**Elongation factor G, mitochondrial (Tc00.1047053506583.60), Trypanosoma cruzi**

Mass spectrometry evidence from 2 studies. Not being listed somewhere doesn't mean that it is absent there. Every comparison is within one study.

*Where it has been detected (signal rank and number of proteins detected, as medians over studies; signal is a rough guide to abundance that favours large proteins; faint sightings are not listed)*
• cultured cells [rank 420 of 3200 (1 study)]
• epimastigotes [rank 980 of 7500 (1 study)]
• amastigotes [rank 1000 of 4700 (1 study)]
• trypomastigotes [rank 1400 of 3400 (1 study)]
• cultured cells (Trypanosoma cruzi with Rattus norvegicus) [rank 1400 of 3100 (1 study)]

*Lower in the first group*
• amastigotes vs epimastigotes — Trypanosoma cruzi Sylvio X10 amastigotes purified from infected H9-C2 cardiomyocyte cultures vs Trypanosoma cruzi Sylvio X10 epimastigotes from axenic culture — 4.3× (n=4)
• cell-derived trypomastigotes vs epimastigotes — Trypanosoma cruzi Sylvio X10 cell culture-derived trypomastigotes from infected H9-C2 cardiomyocyte cultures vs Trypanosoma cruzi Sylvio X10 epimastigotes from axenic culture — 2.6× (n=4)